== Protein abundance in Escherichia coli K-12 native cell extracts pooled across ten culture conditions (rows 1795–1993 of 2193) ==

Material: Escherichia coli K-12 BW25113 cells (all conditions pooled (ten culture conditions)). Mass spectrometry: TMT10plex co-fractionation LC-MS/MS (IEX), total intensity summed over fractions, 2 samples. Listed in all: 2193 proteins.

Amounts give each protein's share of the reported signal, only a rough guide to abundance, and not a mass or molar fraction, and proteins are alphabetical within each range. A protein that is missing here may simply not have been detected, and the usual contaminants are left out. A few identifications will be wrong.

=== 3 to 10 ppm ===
{"gene": "arnA", "description": "Bifunctional polymyxin resistance protein ArnA"}
{"gene": "astB", "description": "N-succinylarginine dihydrolase"}
{"gene": "chpB", "description": "Endoribonuclease toxin ChpB"}
{"gene": "chpS", "description": "Antitoxin ChpS"}
{"gene": "corC", "description": "Magnesium and cobalt efflux protein CorC"}
{"gene": "dcuR", "description": "Transcriptional regulatory protein DcuR"}
{"gene": "dinI", "description": "DNA damage-inducible protein I"}
{"gene": "fabY", "description": "Probable acyltransferase FabY"}
{"gene": "folA", "description": "Dihydrofolate reductase"}
{"gene": "fsaA", "description": "Fructose-6-phosphate aldolase 1"}
{"gene": "ftsE", "description": "Cell division ATP-binding protein FtsE"}
{"gene": "gluQ", "description": "Glutamyl-Q tRNA(Asp) synthetase"}
{"gene": "glxK", "description": "Glycerate 3-kinase"}
{"gene": "hslO", "description": "33 kDa chaperonin"}
{"gene": "htrL", "description": "Protein HtrL"}
{"gene": "hybE", "description": "Hydrogenase-2 operon protein HybE"}
{"gene": "iap", "description": "Alkaline phosphatase isozyme conversion protein"}
{"gene": "kbaY", "description": "D-tagatose-1,6-bisphosphate aldolase subunit KbaY"}
{"gene": "livG", "description": "High-affinity branched-chain amino acid transport ATP-binding protein LivG"}
{"gene": "lsrR", "description": "Transcriptional regulator LsrR"}
{"gene": "malT", "description": "HTH-type transcriptional regulator MalT"}
{"gene": "mhpR", "description": "DNA-binding transcriptional activator MhpR"}
{"gene": "mobB", "description": "Molybdopterin-guanine dinucleotide biosynthesis adapter protein"}
{"gene": "nlpE", "description": "Lipoprotein NlpE"}
{"gene": "ogt", "description": "Methylated-DNA--protein-cysteine methyltransferase"}
{"gene": "ptsO", "description": "Phosphocarrier protein NPr"}
{"gene": "ptsP", "description": "Phosphoenolpyruvate-dependent phosphotransferase system"}
{"gene": "rfaH", "description": "Transcription antitermination protein RfaH"}
{"gene": "rlhA", "description": "23S rRNA 5-hydroxycytidine C2501 synthase"}
{"gene": "rssB", "description": "Regulator of RpoS"}
{"gene": "tadA", "description": "tRNA-specific adenosine deaminase"}
{"gene": "thiH", "description": "2-iminoacetate synthase"}
{"gene": "torR", "description": "TorCAD operon transcriptional regulatory protein TorR"}
{"gene": "tynA", "description": "Primary amine oxidase"}
{"gene": "wbbI", "description": "Beta-1,6-galactofuranosyltransferase WbbI"}
{"gene": "yadG", "description": "Uncharacterized ABC transporter ATP-binding protein YadG"}
{"gene": "ycjF", "description": "UPF0283 membrane protein YcjF"}
{"gene": "ydjJ", "description": "Uncharacterized zinc-type alcohol dehydrogenase-like protein YdjJ"}
{"gene": "yedJ", "description": "Uncharacterized protein YedJ"}
{"gene": "yejF", "description": "Uncharacterized ABC transporter ATP-binding protein YejF"}
{"gene": "yfeC", "description": "Uncharacterized protein YfeC"}
{"gene": "yfgI", "description": "Uncharacterized protein YfgI"}
{"gene": "yfiB", "description": "Putative lipoprotein YfiB"}
{"gene": "ygeX", "description": "Diaminopropionate ammonia-lyase"}
{"gene": "yheT", "description": "Putative esterase YheT"}
{"gene": "yicS", "description": "Uncharacterized protein YicS"}
{"gene": "yieL", "description": "Uncharacterized protein YieL"}
{"gene": "yjbG", "description": "Uncharacterized protein YjbG"}
{"gene": "yjdC", "description": "HTH-type transcriptional regulator YjdC"}
{"gene": "ynjH", "description": "Uncharacterized protein YnjH"}
{"gene": "yohF", "description": "Uncharacterized oxidoreductase YohF"}
{"gene": "yqaB", "description": "Fructose-1-phosphate phosphatase YqaB"}

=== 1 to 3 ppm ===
{"gene": "aes", "description": "Acetyl esterase"}
{"gene": "artP", "description": "Arginine transport ATP-binding protein ArtP"}
{"gene": "astE", "description": "Succinylglutamate desuccinylase"}
{"gene": "atoB", "description": "Acetyl-CoA acetyltransferase"}
{"gene": "bamB", "description": "Outer membrane protein assembly factor BamB"}
{"gene": "bcsZ", "description": "Endoglucanase"}
{"gene": "bhsA", "description": "Multiple stress resistance protein BhsA"}
{"gene": "bioA", "description": "Adenosylmethionine-8-amino-7-oxononanoate aminotransferase"}
{"gene": "bluR", "description": "HTH-type transcriptional repressor BluR"}
{"gene": "caiB", "description": "L-carnitine CoA-transferase"}
{"gene": "cecR", "description": "HTH-type transcriptional dual regulator CecR"}
{"gene": "csrD", "description": "RNase E specificity factor CsrD"}
{"gene": "cysJ", "description": "Sulfite reductase [NADPH] flavoprotein alpha-component"}
{"gene": "dcm", "description": "DNA-cytosine methyltransferase"}
{"gene": "deoR", "description": "Deoxyribose operon repressor"}
{"gene": "dicA", "description": "HTH-type transcriptional regulator DicA"}
{"gene": "djlA", "description": "Co-chaperone protein DjlA"}
{"gene": "dmlA", "description": "D-malate dehydrogenase [decarboxylating]"}
{"gene": "ebgC", "description": "Evolved beta-galactosidase subunit beta"}
{"gene": "endA", "description": "Endonuclease-1"}
{"gene": "fhuA", "description": "Ferrichrome outer membrane transporter/phage receptor"}
{"gene": "fhuD", "description": "Iron(3+)-hydroxamate-binding protein FhuD"}
{"gene": "fhuF", "description": "Ferric siderophore reductase"}
{"gene": "fimF", "description": "Protein FimF"}
{"gene": "fixB", "description": "Protein FixB"}
{"gene": "gatC", "description": "PTS system galactitol-specific EIIC component"}
{"gene": "glcE", "description": "Glycolate oxidase subunit GlcE"}
{"gene": "glgP", "description": "Glycogen phosphorylase"}
{"gene": "glpC", "description": "Anaerobic glycerol-3-phosphate dehydrogenase subunit C"}
{"gene": "gltL", "description": "Glutamate/aspartate import ATP-binding protein GltL"}
{"gene": "glxR", "description": "2-hydroxy-3-oxopropionate reductase"}
{"gene": "gmd", "description": "GDP-mannose 4,6-dehydratase"}
{"gene": "gsiA", "description": "Glutathione import ATP-binding protein GsiA"}
{"gene": "guaD", "description": "Guanine deaminase"}
{"gene": "hcr", "description": "NADH oxidoreductase HCR"}
{"gene": "hemG", "description": "Protoporphyrinogen IX dehydrogenase [quinone]"}
{"gene": "hflD", "description": "High frequency lysogenization protein HflD"}
{"gene": "hisP", "description": "Histidine/lysine/arginine/ornithine transport ATP-binding protein HisP"}
{"gene": "hprR", "description": "Transcriptional regulatory protein HprR"}
{"gene": "hspQ", "description": "Heat shock protein HspQ"}
{"gene": "hyaE", "description": "Hydrogenase-1 operon protein HyaE"}
{"gene": "idnD", "description": "L-idonate 5-dehydrogenase (NAD(P)(+))"}
{"gene": "ilvY", "description": "HTH-type transcriptional regulator IlvY"}
{"gene": "ispB", "description": "Octaprenyl diphosphate synthase"}
{"gene": "kbaZ", "description": "D-tagatose-1,6-bisphosphate aldolase subunit KbaZ"}
{"gene": "kefG", "description": "Glutathione-regulated potassium-efflux system ancillary protein KefG"}
{"gene": "lhr", "description": "Lhr helicase/uracil glycosylase"}
{"gene": "malK", "description": "Maltose/maltodextrin import ATP-binding protein MalK"}
{"gene": "metAS", "description": "Homoserine O-succinyltransferase"}
{"gene": "metN", "description": "Methionine import ATP-binding protein MetN"}
{"gene": "mocA", "description": "Molybdenum cofactor cytidylyltransferase"}
{"gene": "moeB", "description": "Molybdopterin-synthase adenylyltransferase"}
{"gene": "mraZ", "description": "Transcriptional regulator MraZ"}
{"gene": "msyB", "description": "Acidic protein MsyB"}
{"gene": "mutT", "description": "8-oxo-dGTP diphosphatase"}
{"gene": "mutY", "description": "Adenine DNA glycosylase"}
{"gene": "narJ", "description": "Nitrate reductase molybdenum cofactor assembly chaperone NarJ"}
{"gene": "nemR", "description": "HTH-type transcriptional repressor NemR"}
{"gene": "nfrA", "description": "Bacteriophage adsorption protein A"}
{"gene": "nikE", "description": "Nickel import ATP-binding protein NikE"}
{"gene": "nmpC", "description": "Putative outer membrane porin protein NmpC"}
{"gene": "nrdG", "description": "Anaerobic ribonucleoside-triphosphate reductase-activating protein"}
{"gene": "nrfG", "description": "Formate-dependent nitrite reductase complex subunit NrfG"}
{"gene": "nudC", "description": "NAD-capped RNA hydrolase NudC"}
{"gene": "nuoI", "description": "NADH-quinone oxidoreductase subunit I"}
{"gene": "opgE", "description": "Phosphoethanolamine transferase OpgE"}
{"gene": "oxc", "description": "Oxalyl-CoA decarboxylase"}
{"gene": "paaB", "description": "1,2-phenylacetyl-CoA epoxidase, subunit B"}
{"gene": "paaX", "description": "Transcriptional repressor PaaX"}
{"gene": "phrB", "description": "Deoxyribodipyrimidine photo-lyase"}
{"gene": "prpE", "description": "Propionate--CoA ligase"}
{"gene": "psuG", "description": "Pseudouridine-5'-phosphate glycosidase"}
{"gene": "ptsA", "description": "Multiphosphoryl transfer protein 2"}
{"gene": "pyrD", "description": "Dihydroorotate dehydrogenase (quinone)"}
{"gene": "radD", "description": "Putative DNA repair helicase RadD"}
{"gene": "rnhB", "description": "Ribonuclease HII"}
{"gene": "rpoH", "description": "RNA polymerase sigma factor RpoH"}
{"gene": "rpoS", "description": "RNA polymerase sigma factor RpoS"}
{"gene": "rraB", "description": "Regulator of ribonuclease activity B"}
{"gene": "rutR", "description": "HTH-type transcriptional regulator RutR"}
{"gene": "ruvB", "description": "Holliday junction branch migration complex subunit RuvB"}
{"gene": "ruvC", "description": "Crossover junction endodeoxyribonuclease RuvC"}
{"gene": "smpB", "description": "SsrA-binding protein"}
{"gene": "smrA", "description": "Probable DNA endonuclease SmrA"}
{"gene": "speD", "description": "S-adenosylmethionine decarboxylase proenzyme"}
{"gene": "speE", "description": "Polyamine aminopropyltransferase"}
{"gene": "spoT", "description": "Bifunctional (p)ppGpp synthase/hydrolase SpoT"}
{"gene": "sppA", "description": "Protease 4"}
{"gene": "sspB", "description": "Stringent starvation protein B"}
{"gene": "stfR", "description": "Prophage side tail fiber protein homolog StfR"}
{"gene": "sufB", "description": "Iron-sulfur cluster assembly protein SufB"}
{"gene": "tauD", "description": "Alpha-ketoglutarate-dependent taurine dioxygenase"}
{"gene": "tdcA", "description": "HTH-type transcriptional regulator TdcA"}
{"gene": "tmcA", "description": "tRNA(Met) cytidine acetyltransferase TmcA"}
{"gene": "topB", "description": "DNA topoisomerase 3"}
{"gene": "trmH", "description": "tRNA (guanosine(18)-2'-O)-methyltransferase"}
{"gene": "ubiF", "description": "3-demethoxyubiquinol 3-hydroxylase"}
{"gene": "ubiV", "description": "Ubiquinone biosynthesis protein UbiV"}
{"gene": "uhpA", "description": "Transcriptional regulatory protein UhpA"}
{"gene": "uspC", "description": "Universal stress protein C"}
{"gene": "uvrC", "description": "UvrABC system protein C"}
{"gene": "uxaB", "description": "Altronate oxidoreductase"}
{"gene": "waaG", "description": "Lipopolysaccharide glucosyltransferase WaaG"}
{"gene": "wecF", "description": "TDP-N-acetylfucosamine:lipid II N-acetylfucosaminyltransferase"}
{"gene": "xdhA", "description": "Putative xanthine dehydrogenase molybdenum-binding subunit XdhA"}
{"gene": "xdhB", "description": "Putative xanthine dehydrogenase FAD-binding subunit XdhB"}
{"gene": "xerC", "description": "Tyrosine recombinase XerC"}
{"gene": "xynR", "description": "HTH-type transcriptional regulator XynR"}
{"gene": "yaeQ", "description": "Uncharacterized protein YaeQ"}
{"gene": "yafN", "description": "Antitoxin YafN"}
{"gene": "ybaQ", "description": "Uncharacterized HTH-type transcriptional regulator YbaQ"}
{"gene": "ybaY", "description": "Uncharacterized lipoprotein YbaY"}
{"gene": "ybdD", "description": "Uncharacterized protein YbdD"}
{"gene": "ybdF", "description": "Uncharacterized protein YbdF"}
{"gene": "ycaK", "description": "Uncharacterized NAD(P)H oxidoreductase YcaK"}
{"gene": "ycbJ", "description": "Uncharacterized protein YcbJ"}
{"gene": "ycdY", "description": "Chaperone protein YcdY"}
{"gene": "yciZ", "description": "UPF0509 protein YciZ"}
{"gene": "ycjY", "description": "Uncharacterized protein YcjY"}
{"gene": "ydgJ", "description": "Uncharacterized oxidoreductase YdgJ"}
{"gene": "ydiE", "description": "Uncharacterized protein YdiE"}
{"gene": "ydjG", "description": "NADH-specific methylglyoxal reductase"}
{"gene": "ydjL", "description": "Uncharacterized zinc-type alcohol dehydrogenase-like protein YdjL"}
{"gene": "yeaR", "description": "Uncharacterized protein YeaR"}
{"gene": "yegD", "description": "Uncharacterized chaperone protein YegD"}
{"gene": "yegS", "description": "Lipid kinase YegS"}
{"gene": "yejK", "description": "Nucleoid-associated protein YejK"}
{"gene": "yfhH", "description": "Uncharacterized HTH-type transcriptional regulator YfhH"}
{"gene": "yfiC", "description": "tRNA1(Val) (adenine(37)-N6)-methyltransferase"}
{"gene": "ygaV", "description": "HTH-type transcriptional regulator YgaV"}
{"gene": "ygbI", "description": "Uncharacterized HTH-type transcriptional regulator YgbI"}
{"gene": "ygfB", "description": "UPF0149 protein YgfB"}
{"gene": "yggL", "description": "Uncharacterized protein YggL"}
{"gene": "yghX", "description": "Putative hydrolase fragment YghX"}
{"gene": "yhaV", "description": "Ribonuclease toxin YhaV"}
{"gene": "yhbP", "description": "UPF0306 protein YhbP"}
{"gene": "yhcN", "description": "Uncharacterized protein YhcN"}
{"gene": "yiaD", "description": "Probable lipoprotein YiaD"}
{"gene": "yieE", "description": "Uncharacterized protein YieE"}
{"gene": "yieH", "description": "6-phosphogluconate phosphatase"}
{"gene": "yihL", "description": "Uncharacterized HTH-type transcriptional regulator YihL"}
{"gene": "yjiA", "description": "Zinc chaperone YjiA"}
{"gene": "yjjJ", "description": "Toxin YjjJ"}
{"gene": "ymgG", "description": "UPF0757 protein YmgG"}
{"gene": "ynfL", "description": "Uncharacterized HTH-type transcriptional regulator YnfL"}
{"gene": "yqjI", "description": "Transcriptional regulator YqjI"}
{"gene": "zntA", "description": "Zinc/cadmium/lead-transporting P-type ATPase"}